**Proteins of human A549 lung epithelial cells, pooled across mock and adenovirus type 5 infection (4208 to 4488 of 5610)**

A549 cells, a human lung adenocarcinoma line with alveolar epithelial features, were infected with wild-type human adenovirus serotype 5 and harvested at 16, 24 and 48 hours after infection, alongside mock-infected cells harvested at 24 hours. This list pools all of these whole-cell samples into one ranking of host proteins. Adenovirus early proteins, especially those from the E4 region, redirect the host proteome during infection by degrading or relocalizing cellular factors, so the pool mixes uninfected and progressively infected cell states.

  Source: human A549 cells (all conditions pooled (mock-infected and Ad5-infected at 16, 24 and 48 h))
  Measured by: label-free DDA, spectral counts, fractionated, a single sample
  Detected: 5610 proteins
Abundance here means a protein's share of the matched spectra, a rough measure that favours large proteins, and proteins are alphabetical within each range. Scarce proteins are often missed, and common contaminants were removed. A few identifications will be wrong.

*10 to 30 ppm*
gene	protein
ABLIM1	Actin-binding LIM protein 1
ABRAXAS2	BRISC complex subunit Abraxas 2
ACAD10	Acyl-CoA dehydrogenase family member 10
AFTPH	Aftiphilin
AK6	Adenylate kinase isoenzyme 6
ALDH1A3	Retinaldehyde dehydrogenase 3
ALMS1	Centrosome-associated protein ALMS1
AMPD2	AMP deaminase 2
AP1S2	AP-1 complex subunit sigma-2
AP4B1	AP-4 complex subunit beta-1
AP4E1	AP-4 complex subunit epsilon-1
ARHGEF18	Rho guanine nucleotide exchange factor 18
ASDURF	ASNSD1 upstream open reading frame protein
ATAD5	ATPase family AAA domain-containing protein 5
ATF7IP	Activating transcription factor 7-interacting protein 1
ATP2B4	Plasma membrane calcium-transporting ATPase 4
ATP5MK	ATP synthase F(0) complex subunit k, mitochondrial
ATP6AP1	V-type proton ATPase subunit S1
ATP9A	Probable phospholipid-transporting ATPase IIA
ATXN3	Ataxin-3
AURKA	Aurora kinase A
BAG1	BAG family molecular chaperone regulator 1
BET1	BET1 homolog
BRK1	Protein BRICK1
BTF3L4	Transcription factor BTF3 homolog 4
C19orf25	UPF0449 protein C19orf25
CACUL1	CDK2-associated and cullin domain-containing protein 1
CAMLG	Guided entry of tail-anchored proteins factor CAMLG
CAMSAP1	Calmodulin-regulated spectrin-associated protein 1
CAMSAP2	Calmodulin-regulated spectrin-associated protein 2
CARD19	Caspase recruitment domain-containing protein 19
CASP7	Caspase-7
CCDC43	Coiled-coil domain-containing protein 43
CCDC85C	Coiled-coil domain-containing protein 85C
CCS	Copper chaperone for superoxide dismutase
CD320	CD320 antigen
CD63	CD63 antigen
CERS5	Ceramide synthase 5
CFAP36	Cilia- and flagella-associated protein 36
CFDP1	Craniofacial development protein 1
CHCHD1	Small ribosomal subunit protein mS37
CHTF18	Chromosome transmission fidelity protein 18 homolog
CKS2	Cyclin-dependent kinases regulatory subunit 2
CLGN	Calmegin
CMC4	Cx9C motif-containing protein 4
CNST	Consortin
COA4	Cytochrome c oxidase assembly factor 4 homolog, mitochondrial
COA7	Cytochrome c oxidase assembly factor 7
COG3	Conserved oligomeric Golgi complex subunit 3
COL18A1	Collagen alpha-1(XVIII) chain
COMMD1	COMM domain-containing protein 1
COMMD5	COMM domain-containing protein 5
CORO7	Coronin-7
CPSF4	Cleavage and polyadenylation specificity factor subunit 4
CROT	Peroxisomal carnitine O-octanoyltransferase
CTDNEP1	CTD nuclear envelope phosphatase 1
CTPS2	CTP synthase 2
CYBA	Cytochrome b-245 light chain
CYBC1	Cytochrome b-245 chaperone 1
CYFIP2	Cytoplasmic FMR1-interacting protein 2
DAXX	Death domain-associated protein 6
DDX11	ATP-dependent DNA helicase DDX11
DFFB	DNA fragmentation factor subunit beta
DHFR	Dihydrofolate reductase
DHRS13	Dehydrogenase/reductase SDR family member 13
DHX40	Probable ATP-dependent RNA helicase DHX40
DIAPH3	Protein diaphanous homolog 3
DLGAP5	Disks large-associated protein 5
DMAC2	Distal membrane-arm assembly complex protein 2
DNAJC1	DnaJ homolog subfamily C member 1
DNAJC16	DnaJ homolog subfamily C member 16
DNAJC17	DnaJ homolog subfamily C member 17
DYM	Dymeclin
DYNLT3	Dynein light chain Tctex-type 3
EHMT1	Histone-lysine N-methyltransferase EHMT1
EML1	Echinoderm microtubule-associated protein-like 1
EPCAM	Epithelial cell adhesion molecule
ERCC5	DNA excision repair protein ERCC-5
ERG28	Ergosterol biosynthetic protein 28 homolog
ERI1	3'-5' exoribonuclease 1
F8A1	40-kDa huntingtin-associated protein
FAS	Tumor necrosis factor receptor superfamily member 6
FEM1B	Protein fem-1 homolog B
FKBP11	Peptidyl-prolyl cis-trans isomerase FKBP11
FKBP14	Peptidyl-prolyl cis-trans isomerase FKBP14
FUNDC2	FUN14 domain-containing protein 2
GABPB1	GA-binding protein subunit beta-1
GCDH	Glutaryl-CoA dehydrogenase, mitochondrial
GEMIN2	Gem-associated protein 2
GPN3	GPN-loop GTPase 3
GSDMD	Gasdermin-D
GSKIP	GSK3B-interacting protein
GTPBP3	5-taurinomethyluridine-[tRNA] synthase subunit GTPB3, mitochondrial
H6PD	GDH/6PGL endoplasmic bifunctional protein
HDAC3	Histone deacetylase 3
HINT3	Adenosine 5'-monophosphoramidase HINT3
HLA-B	HLA class I histocompatibility antigen, B alpha chain
HMG20A	High mobility group protein 20A
HMGXB4	HMG domain-containing protein 4
HNF1B	Hepatocyte nuclear factor 1-beta
HPGD	15-hydroxyprostaglandin dehydrogenase [NAD(+)]
IBA57	Iron-sulfur cluster assembly factor IBA57, mitochondrial
IGFBP7	Insulin-like growth factor-binding protein 7
IKBKG	NF-kappa-B essential modulator
IMPA2	Inositol monophosphatase 2
INPP5K	Inositol polyphosphate 5-phosphatase K
INTS10	Integrator complex subunit 10
ISCU	Iron-sulfur cluster assembly enzyme ISCU
ISY1	Pre-mRNA-splicing factor ISY1 homolog
JAG1	Protein jagged-1
JMJD1C	Probable JmjC domain-containing histone demethylation protein 2C
KANK1	KN motif and ankyrin repeat domain-containing protein 1
KCTD9	BTB/POZ domain-containing protein KCTD9
KIF20A	Kinesin-like protein KIF20A
KIF2C	Kinesin-like protein KIF2C
KIFC1	Kinesin-like protein KIFC1
KLHL7	Kelch-like protein 7
KTI12	Protein KTI12 homolog
KYAT1	Kynurenine--oxoglutarate transaminase 1
LENG8	Leukocyte receptor cluster member 8
LGALSL	Galectin-related protein
LIMD1	LIM domain-containing protein 1
LIN37	Protein lin-37 homolog
LONP2	Lon protease homolog 2, peroxisomal
LPCAT3	Lysophospholipid acyltransferase 5
LRCH1	Leucine-rich repeat and calponin homology domain-containing protein 1
LRRC1	Leucine-rich repeat-containing protein 1
LRSAM1	E3 ubiquitin-protein ligase LRSAM1
LZIC	Protein LZIC
MAFK	Transcription factor MafK
MAP3K7	Mitogen-activated protein kinase kinase kinase 7
MARK3	MAP/microtubule affinity-regulating kinase 3
MED15	Mediator of RNA polymerase II transcription subunit 15
MED17	Mediator of RNA polymerase II transcription subunit 17
MED7	Mediator of RNA polymerase II transcription subunit 7
MGAT1	Alpha-1,3-mannosyl-glycoprotein 2-beta-N-acetylglucosaminyltransferase
MGAT2	Alpha-1,6-mannosyl-glycoprotein 2-beta-N-acetylglucosaminyltransferase
MINK1	Misshapen-like kinase 1
MPP1	55 kDa erythrocyte membrane protein
MPV17	Mitochondrial inner membrane protein Mpv17
MRPL20	Large ribosomal subunit protein bL20m
MRPL35	Large ribosomal subunit protein bL35m
MRPL57	Large ribosomal subunit protein mL63
MRS2	Magnesium transporter MRS2 homolog, mitochondrial
MTARC2	Mitochondrial amidoxime reducing component 2
MTFMT	Methionyl-tRNA formyltransferase, mitochondrial
MTFR1L	Mitochondrial fission regulator 1-like
MTMR12	Myotubularin-related protein 12
MUC5AC	Mucin-5AC
MYD88	Myeloid differentiation primary response protein MyD88
NAA35	N-alpha-acetyltransferase 35, NatC auxiliary subunit
NAA40	N-alpha-acetyltransferase 40
NARF	Nuclear prelamin A recognition factor
NCKIPSD	NCK-interacting protein with SH3 domain
NDST1	Bifunctional heparan sulfate N-deacetylase/N-sulfotransferase 1
NDUFB8	NADH dehydrogenase [ubiquinone] 1 beta subcomplex subunit 8, mitochondrial
NEO1	Neogenin
NEXN	Nexilin
NF2	Merlin
NFKBIB	NF-kappa-B inhibitor beta
NFX1	Transcriptional repressor NF-X1
NFXL1	NF-X1-type zinc finger protein NFXL1
NFYC	Nuclear transcription factor Y subunit gamma
NIPSNAP3A	Protein NipSnap homolog 3A
NMI	N-myc-interactor
NMT2	Glycylpeptide N-tetradecanoyltransferase 2
NR0B1	Nuclear receptor subfamily 0 group B member 1
NRG1	Pro-neuregulin-1, membrane-bound isoform
NUMBL	Numb-like protein
OGFOD2	2-oxoglutarate and iron-dependent oxygenase domain-containing protein 2
OPTN	Optineurin
OS9	Protein OS-9
OSBPL10	Oxysterol-binding protein-related protein 10
OTULIN	Ubiquitin thioesterase otulin
OXLD1	Oxidoreductase-like domain-containing protein 1
PAIP2	Polyadenylate-binding protein-interacting protein 2
PAQR5	Membrane progestin receptor gamma
PBXIP1	Pre-B-cell leukemia transcription factor-interacting protein 1
PCYOX1L	Prenylcysteine oxidase 1-like
PDE8A	High affinity cAMP-specific and IBMX-insensitive 3',5'-cyclic phosphodiesterase 8A
PEX14	Peroxisomal membrane protein PEX14
PEX3	Peroxisomal biogenesis factor 3
PHKB	Phosphorylase b kinase regulatory subunit beta
PIP5K1A	Phosphatidylinositol 4-phosphate 5-kinase type-1 alpha
PLD2	Phospholipase D2
PLEK2	Pleckstrin-2
PLEKHG3	Pleckstrin homology domain-containing family G member 3
POLR3B	DNA-directed RNA polymerase III subunit RPC2
PON3	Serum paraoxonase/lactonase 3
PPIP5K2	Inositol hexakisphosphate and diphosphoinositol-pentakisphosphate kinase 2
PRKCD	Protein kinase C delta type
PRNP	Major prion protein
PRPF18	Pre-mRNA-splicing factor 18
PRUNE1	Exopolyphosphatase PRUNE1
PTRH1	Peptidyl-tRNA hydrolase
PTRHD1	Putative peptidyl-tRNA hydrolase PTRHD1
QTRT2	Queuine tRNA-ribosyltransferase accessory subunit 2
RAB5B	Ras-related protein Rab-5B
RABGGTB	Geranylgeranyl transferase type-2 subunit beta
RABIF	Guanine nucleotide exchange factor MSS4
RAD18	E3 ubiquitin-protein ligase RAD18
RAD51C	DNA repair protein RAD51 homolog 3
RAPGEF6	Rap guanine nucleotide exchange factor 6
RBMS2	RNA-binding motif, single-stranded-interacting protein 2
RCC1L	RCC1-like G exchanging factor-like protein
REEP3	Receptor expression-enhancing protein 3
RELL1	RELT-like protein 1
RHOB	Rho-related GTP-binding protein RhoB
RHPN2	Rhophilin-2
RIN1	Ras and Rab interactor 1
RIOK2	Serine/threonine-protein kinase RIO2
RNF14	E3 ubiquitin-protein ligase RNF14
RNF214	RING finger protein 214
RNF25	E3 ubiquitin-protein ligase RNF25
RPP25L	Ribonuclease P protein subunit p25-like protein
RPTOR	Regulatory-associated protein of mTOR
RPUSD3	Mitochondrial mRNA pseudouridine synthase RPUSD3
RRN3	RNA polymerase I-specific transcription initiation factor RRN3
RSRC2	Arginine/serine-rich coiled-coil protein 2
RWDD1	RWD domain-containing protein 1
SAP130	Histone deacetylase complex subunit SAP130
SARM1	NAD(+) hydrolase SARM1
SBF1	Myotubularin-related protein 5
SCML2	Sex comb on midleg-like protein 2
SDF2	Stromal cell-derived factor 2
SDSL	Serine dehydratase-like
SEC61A2	Protein transport protein Sec61 subunit alpha isoform 2
SETD7	Histone-lysine N-methyltransferase SETD7
SGTB	Small glutamine-rich tetratricopeptide repeat-containing protein beta
SHKBP1	SH3KBP1-binding protein 1
SIRT5	NAD-dependent protein deacylase sirtuin-5, mitochondrial
SLC38A2	Sodium-coupled neutral amino acid symporter 2
SLC7A6	Y+L amino acid transporter 2
SMAD4	Mothers against decapentaplegic homolog 4
SNRNP27	U4/U6.U5 small nuclear ribonucleoprotein 27 kDa protein
SNX9	Sorting nexin-9
SPHK2	Sphingosine kinase 2
SRCAP	Helicase SRCAP
SREK1	Splicing regulatory glutamine/lysine-rich protein 1
STAMBPL1	AMSH-like protease
STAU2	Double-stranded RNA-binding protein Staufen homolog 2
SURF1	Surfeit locus protein 1
TACC3	Transforming acidic coiled-coil-containing protein 3
TAF8	Transcription initiation factor TFIID subunit 8
TAPBP	Tapasin
TBC1D13	TBC1 domain family member 13
TBXAS1	Thromboxane-A synthase
TFDP1	Transcription factor Dp-1
THAP11	THAP domain-containing protein 11
TMEM230	Transmembrane protein 230
TMEM259	Membralin
TMEM38B	Trimeric intracellular cation channel type B
TNFAIP8	Tumor necrosis factor alpha-induced protein 8
TOM1L1	TOM1-like protein 1
TRIM27	Zinc finger protein RFP
TRMT1	tRNA (guanine(26)-N(2))-dimethyltransferase
TRMT2B	tRNA (uracil-5-)-methyltransferase homolog B
TRUB1	Pseudouridylate synthase TRUB1
TSPAN4	Tetraspanin-4
TSR3	18S rRNA aminocarboxypropyltransferase
TTC38	Tetratricopeptide repeat protein 38
TTC9C	Tetratricopeptide repeat protein 9C
TXNDC15	Thioredoxin domain-containing protein 15
TXNRD2	Thioredoxin reductase 2, mitochondrial
UBE2A	Ubiquitin-conjugating enzyme E2 A
UBFD1	Ubiquitin domain-containing protein UBFD1
UIMC1	BRCA1-A complex subunit RAP80
USP40	Ubiquitin carboxyl-terminal hydrolase 40
UXS1	UDP-glucuronic acid decarboxylase 1
VANGL1	Vang-like protein 1
WDR89	WD repeat-containing protein 89
WRNIP1	ATPase WRNIP1
YBEY	Endoribonuclease YbeY
ZC3HAV1L	Zinc finger CCCH-type antiviral protein 1-like
ZMYM2	Zinc finger MYM-type protein 2
ZMYM4	Zinc finger MYM-type protein 4
ZMYND11	Zinc finger MYND domain-containing protein 11
ZNF24	Zinc finger protein 24
ZNF732	Zinc finger protein 732
ZNG1C	Zinc-regulated GTPase metalloprotein activator 1C
ZNHIT6	Box C/D snoRNA protein 1